**Staphylococcus aureus ABC transporter, ATP-binding protein, putative (SAOUHSC_01311)**

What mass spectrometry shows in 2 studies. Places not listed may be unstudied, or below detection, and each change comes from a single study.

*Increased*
• Staphylococcus aureus USA300 JE2 strains grown in Mueller-Hinton broth; monensin-resistant mutant 2 vs susceptible parent strain: 1.8x (n=2)
• Staphylococcus aureus NCTC 8325 cultures in exponential growth phase; 3.13 µM I16 vs DMSO, exponential phase: quantified only in 3.13 µM I16 exponential (n=3)
• Staphylococcus aureus NCTC 8325 cultures in stationary growth phase; 3.13 µM I16 vs DMSO, stationary phase: quantified only in 3.13 µM I16 stationary (n=3)